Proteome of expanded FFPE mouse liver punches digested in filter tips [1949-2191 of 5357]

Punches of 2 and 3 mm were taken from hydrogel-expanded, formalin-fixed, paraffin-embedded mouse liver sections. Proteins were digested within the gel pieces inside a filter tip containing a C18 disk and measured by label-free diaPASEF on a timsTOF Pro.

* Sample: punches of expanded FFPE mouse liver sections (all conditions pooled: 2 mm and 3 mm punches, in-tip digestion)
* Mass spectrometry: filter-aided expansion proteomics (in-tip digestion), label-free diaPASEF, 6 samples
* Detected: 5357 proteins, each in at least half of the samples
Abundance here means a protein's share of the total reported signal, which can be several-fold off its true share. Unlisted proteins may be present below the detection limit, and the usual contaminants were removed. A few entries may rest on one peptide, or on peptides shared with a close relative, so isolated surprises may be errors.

Mrps30 (Large ribosomal subunit protein mL65): 65 ppm; Efl1 (Elongation factor-like GTPase 1): 65 ppm; Trabd (TraB domain-containing protein): 65 ppm; Thop1 (Thimet oligopeptidase): 65 ppm; Eif2b1 (Translation initiation factor eIF2B subunit alpha): 65 ppm; Lclat1 (Lysocardiolipin acyltransferase 1): 65 ppm; Mrpl19 (Large ribosomal subunit protein bL19m): 65 ppm; Nif3l1 (NIF3-like protein 1): 65 ppm.
Nadsyn1 (Glutamine-dependent NAD(+) synthetase): 65 ppm; Lrba (Lipopolysaccharide-responsive and beige-like anchor protein): 65 ppm; Stard5 (StAR-related lipid transfer protein 5): 65 ppm; Cryl1 (Lambda-crystallin homolog): 64 ppm; Ddx3y (ATP-dependent RNA helicase DDX3Y): 64 ppm; Dcaf8 (DDB1- and CUL4-associated factor 8): 64 ppm; Tbcel (Tubulin-specific chaperone cofactor E-like protein): 64 ppm; Hivep2 (Transcription factor HIVEP2): 64 ppm.
Ppp6c (Serine/threonine-protein phosphatase 6 catalytic subunit): 64 ppm; Adsl (Adenylosuccinate lyase): 64 ppm; Coro1c (Coronin-1C): 64 ppm; Bpgm (Bisphosphoglycerate mutase): 64 ppm; Sat2 (Thialysine N-epsilon-acetyltransferase): 64 ppm; Ppp6r3 (Serine/threonine-protein phosphatase 6 regulatory subunit 3): 64 ppm; Palld (Palladin): 64 ppm; L3hypdh (Trans-L-3-hydroxyproline dehydratase): 64 ppm.
Ciao2a (Cytosolic iron-sulfur assembly component 2A): 64 ppm; Grb7 (Growth factor receptor-bound protein 7): 64 ppm; Api5 (Apoptosis inhibitor 5): 63 ppm; Acot8 (Acyl-coenzyme A thioesterase 8): 63 ppm; Ptpa (Serine/threonine-protein phosphatase 2A activator): 63 ppm; Mapk9 (Mitogen-activated protein kinase 9): 63 ppm; Cfb (Complement factor B): 63 ppm; Dctn1 (Dynactin subunit 1): 63 ppm.
Apmap (Adipocyte plasma membrane-associated protein): 63 ppm; Stau1 (Double-stranded RNA-binding protein Staufen homolog 1): 63 ppm; Mthfs (5-formyltetrahydrofolate cyclo-ligase): 63 ppm; Hnf4a (Hepatocyte nuclear factor 4-alpha): 63 ppm; Eps8l2 (Epidermal growth factor receptor kinase substrate 8-like protein 2): 63 ppm; Acnat2 (Acyl-coenzyme A amino acid N-acyltransferase 2): 63 ppm; Osbpl9 (Oxysterol-binding protein-related protein 9): 63 ppm; Aarsd1 (Alanyl-tRNA editing protein Aarsd1): 63 ppm.
Fam234a (Protein FAM234A): 62 ppm; Hmbs (Porphobilinogen deaminase): 62 ppm; Stub1 (E3 ubiquitin-protein ligase CHIP): 62 ppm; Tap2 (Antigen peptide transporter 2): 62 ppm; Metap2 (Methionine aminopeptidase 2): 62 ppm; Mapre1 (Microtubule-associated protein RP/EB family member 1): 62 ppm; Stk38 (Serine/threonine-protein kinase 38): 62 ppm; Hnrnpll (Heterogeneous nuclear ribonucleoprotein L-like): 62 ppm.
Coq3 (Ubiquinone biosynthesis O-methyltransferase, mitochondrial): 62 ppm; Bcl2l13 (Bcl-2-like protein 13): 62 ppm; Kansl1 (KAT8 regulatory NSL complex subunit 1): 62 ppm; Uap1 (UDP-N-acetylhexosamine pyrophosphorylase): 62 ppm; Nars2 (Asparaginyl-tRNA synthetase): 62 ppm; Faf1 (FAS-associated factor 1): 62 ppm; Pitrm1 (Presequence protease, mitochondrial): 62 ppm; Ctbp1 (C-terminal-binding protein 1): 62 ppm.
Atp6v1d (V-type proton ATPase subunit D): 62 ppm; Mmaa (Methylmalonic aciduria type A homolog, mitochondrial): 62 ppm; Acin1 (Apoptotic chromatin condensation inducer in the nucleus): 62 ppm; Sec13 (Protein SEC13 homolog): 62 ppm; Rsu1 (Ras suppressor protein 1): 62 ppm; Stbd1 (Starch-binding domain-containing protein 1): 62 ppm; Selenof (Selenoprotein F): 61 ppm; Mrps28 (Small ribosomal subunit protein bS1m): 61 ppm, detected in 5 of 6.
Rap2c (Ras-related protein Rap-2c): 61 ppm; Pgm2 (Phosphopentomutase): 61 ppm; Actr1b (Beta-centractin): 61 ppm; Ahsa1 (Activator of 90 kDa heat shock protein ATPase homolog 1): 61 ppm; Abcd1 (ATP-binding cassette sub-family D member 1): 61 ppm; Vps11 (Vacuolar protein sorting-associated protein 11 homolog): 61 ppm; Pir (Pirin): 61 ppm; Rbm12 (RNA-binding protein 12): 61 ppm.
Dpy19l1 (Protein C-mannosyl-transferase DPY19L1): 61 ppm; Stat3 (Signal transducer and activator of transcription 3): 61 ppm; Dhrs7 (Dehydrogenase/reductase SDR family member 7): 61 ppm; Dock4 (Dedicator of cytokinesis protein 4): 61 ppm; Ube2d3 (Ubiquitin-conjugating enzyme E2 D3): 61 ppm; Gpld1 (Phosphatidylinositol-glycan-specific phospholipase D): 61 ppm; Sarnp (SAP domain-containing ribonucleoprotein): 61 ppm; Mix23 (Protein MIX23): 61 ppm.
C2cd2 (C2 domain-containing protein 2): 61 ppm; Ecsit (Evolutionarily conserved signaling intermediate in Toll pathway, mitochondrial): 61 ppm; Ufsp2 (Ufm1-specific protease 2): 61 ppm; Slco2b1 (Solute carrier organic anion transporter family member 2B1): 61 ppm; Glrx5 (Glutaredoxin-related protein 5, mitochondrial): 61 ppm; Apoa4 (Apolipoprotein A-IV): 60 ppm; Baiap2 (BAR/IMD domain-containing adapter protein 2): 60 ppm; Cutc (Copper homeostasis protein cutC homolog): 60 ppm.
Abhd16a (Phosphatidylserine lipase ABHD16A): 60 ppm; Mrpl17 (Large ribosomal subunit protein bL17m): 60 ppm; Dap (Death-associated protein 1): 60 ppm; Eloc (Elongin-C): 60 ppm; Psmd5 (26S proteasome non-ATPase regulatory subunit 5): 60 ppm; Abhd15 (Protein ABHD15): 60 ppm; Oasl1 (2'-5'-oligoadenylate synthase-like protein 1): 60 ppm; Mrpl22 (Large ribosomal subunit protein uL22m): 60 ppm.
Gfm2 (Ribosome-releasing factor 2, mitochondrial): 60 ppm; Ces1e (Carboxylesterase 1E): 60 ppm; Ankfy1 (Rabankyrin-5): 60 ppm; Itih4 (Inter alpha-trypsin inhibitor, heavy chain 4): 60 ppm; Sec16b (Protein transport protein Sec16B): 60 ppm; Lsr (Lipolysis-stimulated lipoprotein receptor): 60 ppm; Epm2aip1 (EPM2A-interacting protein 1): 60 ppm; Pex1 (Peroxisomal ATPase PEX1): 60 ppm.
Pigs (GPI-anchor transamidase component PIGS): 60 ppm; Acp5 (Tartrate-resistant acid phosphatase type 5): 60 ppm; Spag9 (C-Jun-amino-terminal kinase-interacting protein 4): 60 ppm; Chd4 (Chromodomain-helicase-DNA-binding protein 4): 60 ppm; Hnrnpul1 (Heterogeneous nuclear ribonucleoprotein U-like protein 1): 60 ppm; Col4a2 (Collagen alpha-2(IV) chain): 60 ppm; Shfl (Shiftless antiviral inhibitor of ribosomal frameshifting protein homolog): 59 ppm; Dusp23 (Dual specificity protein phosphatase 23): 59 ppm.
Tmpo (Lamina-associated polypeptide 2, isoforms beta/delta/epsilon/gamma): 59 ppm; Mov10 (Putative helicase MOV-10): 59 ppm; Srrm2 (Serine/arginine repetitive matrix protein 2): 59 ppm; Lss (Lanosterol synthase): 59 ppm; Pex7 (Peroxisomal targeting signal 2 receptor): 59 ppm; Chp1 (Calcineurin B homologous protein 1): 59 ppm; Usp4 (Ubiquitin carboxyl-terminal hydrolase 4): 59 ppm; Aip (AH receptor-interacting protein): 59 ppm.
Fkbp8 (Peptidyl-prolyl cis-trans isomerase FKBP8): 59 ppm; Ncstn (Nicastrin): 59 ppm; Rnf213 (E3 ubiquitin-protein ligase RNF213): 59 ppm; Pik3cd (Phosphatidylinositol 4,5-bisphosphate 3-kinase catalytic subunit delta isoform): 59 ppm, detected in 5 of 6; Dnajc22 (DnaJ homolog subfamily C member 22): 59 ppm; Pacsin3 (Protein kinase C and casein kinase II substrate protein 3): 59 ppm; Sf3a1 (Splicing factor 3A subunit 1): 59 ppm; Ap3s1 (AP-3 complex subunit sigma-1): 59 ppm.
Ube4a (Ubiquitin conjugation factor E4 A): 59 ppm; Mup1 (Major urinary protein 1): 59 ppm, detected in 5 of 6; Sgk2 (Serine/threonine-protein kinase Sgk2): 59 ppm; Ppm1k (Protein phosphatase Mn(2+)-dependent 1K): 59 ppm, detected in 5 of 6; Abcc3 (ATP-binding cassette sub-family C member 3): 59 ppm; Mrpl39 (Large ribosomal subunit protein mL39): 59 ppm; Snap47 (Synaptosomal-associated protein 47): 59 ppm; Bola1 (BolA-like protein 1): 59 ppm.
Nmral1 (NmrA-like family domain-containing protein 1): 59 ppm; Hdac1 (Histone deacetylase 1): 59 ppm; Amfr (E3 ubiquitin-protein ligase AMFR): 59 ppm; Pdlim1 (PDZ and LIM domain protein 1): 58 ppm; Erlin2 (Erlin-2): 58 ppm; Atp5mk (ATP synthase F(0) complex subunit k, mitochondrial): 58 ppm; Fscn1 (Fascin): 58 ppm; Agmo (Alkylglycerol monooxygenase): 58 ppm.
Dennd10 (DENN domain-containing protein 10): 58 ppm; Ube3c (Ubiquitin-protein ligase E3C): 58 ppm; Ghitm (Growth hormone-inducible transmembrane protein): 58 ppm; Csnk2a2 (Casein kinase II subunit alpha'): 58 ppm; Tmx1 (Thioredoxin-related transmembrane protein 1): 58 ppm; Capns1 (Calpain small subunit 1): 58 ppm; Ckb (Creatine kinase B-type): 58 ppm; Map2k4 (Dual specificity mitogen-activated protein kinase kinase 4): 58 ppm.
Heatr5b (HEAT repeat-containing protein 5B): 58 ppm; Gfpt1 (Glutamine--fructose-6-phosphate aminotransferase [isomerizing] 1): 58 ppm; Mon2 (Protein MON2 homolog): 58 ppm; Fam98a (Protein FAM98A): 57 ppm; Luc7l2 (Putative RNA-binding protein Luc7-like 2): 57 ppm; Arhgap1 (Rho GTPase-activating protein 1): 57 ppm; Tm7sf2 (Delta(14)-sterol reductase TM7SF2): 57 ppm; Ilf3 (Interleukin enhancer-binding factor 3): 57 ppm.
Nup155 (Nuclear pore complex protein Nup155): 57 ppm; Acsl4 (Long-chain-fatty-acid--CoA ligase 4): 57 ppm; Lpgat1 (Acyl-CoA:lysophosphatidylglycerol acyltransferase 1): 57 ppm; Ranbp1 (Ran-specific GTPase-activating protein): 57 ppm; En2 (Homeobox protein engrailed-2): 57 ppm; Rcc1 (Regulator of chromosome condensation): 57 ppm; Mtdh (Protein LYRIC): 57 ppm; Isoc2b (Isochorismatase domain-containing protein 2B): 57 ppm.
Insr (Insulin receptor): 57 ppm; Bche (Cholinesterase): 57 ppm; Eps15l1 (Epidermal growth factor receptor substrate 15-like 1): 57 ppm; Mat2b (Methionine adenosyltransferase 2 subunit beta): 57 ppm; Nae1 (NEDD8-activating enzyme E1 regulatory subunit): 57 ppm; Srd5a1 (3-oxo-5-alpha-steroid 4-dehydrogenase 1): 57 ppm; Npc1 (NPC intracellular cholesterol transporter 1): 57 ppm; Pithd1 (PITH domain-containing protein 1): 57 ppm.
Stxbp2 (Syntaxin-binding protein 2): 57 ppm; Ndufaf2 (NADH dehydrogenase [ubiquinone] 1 alpha subcomplex assembly factor 2): 57 ppm; Dpm1 (Dolichol-phosphate mannosyltransferase subunit 1): 57 ppm; Araf (Serine/threonine-protein kinase A-Raf): 57 ppm; Ppox (Protoporphyrinogen oxidase): 57 ppm; Tnpo3 (Transportin-3): 56 ppm; Chmp4b (Charged multivesicular body protein 4b): 56 ppm; Sec61g (Protein transport protein Sec61 subunit gamma): 56 ppm.
Galk2 (N-acetylgalactosamine kinase): 56 ppm; Tspan31 (Tetraspanin-31): 56 ppm; Ccdc93 (Coiled-coil domain-containing protein 93): 56 ppm; Ppp2r2a (Serine/threonine-protein phosphatase 2A 55 kDa regulatory subunit B alpha isoform): 56 ppm; Gatd1 (Glutamine amidotransferase-like class 1 domain-containing protein 1): 56 ppm; Arfgef1 (Brefeldin A-inhibited guanine nucleotide-exchange protein 1): 56 ppm; Zc3h15 (Zinc finger CCCH domain-containing protein 15): 56 ppm; Srpk1 (SRSF protein kinase 1): 56 ppm.
Cops8 (COP9 signalosome complex subunit 8): 56 ppm; Mrpl15 (Large ribosomal subunit protein uL15m): 56 ppm; Banf1 (Barrier-to-autointegration factor): 56 ppm; Nudt9 (ADP-ribose pyrophosphatase, mitochondrial): 56 ppm; Tex2 (Testis-expressed protein 2): 56 ppm; Snx3 (Sorting nexin-3): 56 ppm; Amdhd2 (N-acetylglucosamine-6-phosphate deacetylase): 56 ppm; Kpna3 (Importin subunit alpha-4): 56 ppm.
Mrps14 (Small ribosomal subunit protein uS14m): 56 ppm; Phkg2 (Phosphorylase b kinase gamma catalytic chain, liver/testis isoform): 56 ppm; U2af2 (Splicing factor U2AF 65 kDa subunit): 56 ppm; Ndrg1 (Protein NDRG1): 56 ppm; Arpc5l (Actin-related protein 2/3 complex subunit 5-like protein): 56 ppm; Ppip5k2 (Inositol hexakisphosphate and diphosphoinositol-pentakisphosphate kinase 2): 56 ppm; Cstf3 (Cleavage stimulation factor subunit 3): 56 ppm; Snx4 (Sorting nexin-4): 56 ppm.
Sorbs2 (Sorbin and SH3 domain-containing protein 2): 56 ppm; Pnpla7 (Patatin-like phospholipase domain-containing protein 7): 55 ppm; Cdh2 (Cadherin-2): 55 ppm; Usp19 (Ubiquitin carboxyl-terminal hydrolase 19): 55 ppm; Sf3a3 (Splicing factor 3A subunit 3): 55 ppm; Spcs3 (Signal peptidase complex subunit 3): 55 ppm; Cyp4b1 (Cytochrome P450 4B1): 55 ppm; Mrpl1 (Large ribosomal subunit protein uL1m): 55 ppm.
Aup1 (Lipid droplet-regulating VLDL assembly factor AUP1): 55 ppm; Prpf40a (Pre-mRNA-processing factor 40 homolog A): 55 ppm; Nploc4 (Nuclear protein localization protein 4 homolog): 55 ppm; Mta2 (Metastasis-associated protein MTA2): 55 ppm; Lmf1 (Lipase maturation factor 1): 55 ppm; Pex26 (Peroxisome assembly protein 26): 55 ppm; Cops7a (COP9 signalosome complex subunit 7a): 55 ppm; Fabp4 (Fatty acid-binding protein, adipocyte): 55 ppm.
Ptprf (Receptor-type tyrosine-protein phosphatase F): 55 ppm; Bag3 (BAG family molecular chaperone regulator 3): 55 ppm; Snx5 (Sorting nexin-5): 55 ppm; P2rx4 (P2X purinoceptor 4): 55 ppm; Kng1 (Kininogen-1): 55 ppm; Cdc37 (Hsp90 co-chaperone Cdc37): 55 ppm; Arl6ip5 (PRA1 family protein 3): 55 ppm; Vmp1 (Vacuole membrane protein 1): 55 ppm.
Atxn2l (Ataxin-2-like protein): 55 ppm; Erg28 (Ergosterol biosynthetic protein 28 homolog): 55 ppm, detected in 3 of 6; Surf1 (Surfeit locus protein 1): 55 ppm; Cryzl2 (Quinone oxidoreductase-like protein 2): 55 ppm; Ewsr1 (RNA-binding protein EWS): 55 ppm; Myo1d (Unconventional myosin-Id): 55 ppm; C8b (Complement component C8 beta chain): 54 ppm; Wdr81 (WD repeat-containing protein 81): 54 ppm.
Slc22a7 (Solute carrier family 22 member 7): 54 ppm; Cgnl1 (Cingulin-like protein 1): 54 ppm; Crkl (Crk-like protein): 54 ppm.